**PA14_28050 Putative methyl-accepting chemotaxis protein, Pseudomonas aeruginosa**

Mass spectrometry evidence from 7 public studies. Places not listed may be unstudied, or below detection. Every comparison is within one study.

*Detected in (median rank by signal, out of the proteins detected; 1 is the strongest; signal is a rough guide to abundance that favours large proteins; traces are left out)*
cultured cells	rank 580 of 2600 (6 studies, 170 to 1100)

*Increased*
10 h vs 1 h of growth — Pseudomonas aeruginosa PA14 liquid cultures — 2.2-fold (n=4)

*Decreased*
24 h carbon starvation (after nitrogen starvation) vs 48 h nitrogen starvation — Pseudomonas aeruginosa UCBPP-PA14 cells in MOPS minimal medium — 2.1-fold (n=4)
nutrient-replete growth vs 48 h nitrogen starvation — Pseudomonas aeruginosa UCBPP-PA14 cells in MOPS minimal medium — 15-fold (n=4)
3 h vs 1 h of growth — Pseudomonas aeruginosa PA14 liquid cultures — 4.2-fold (n=4)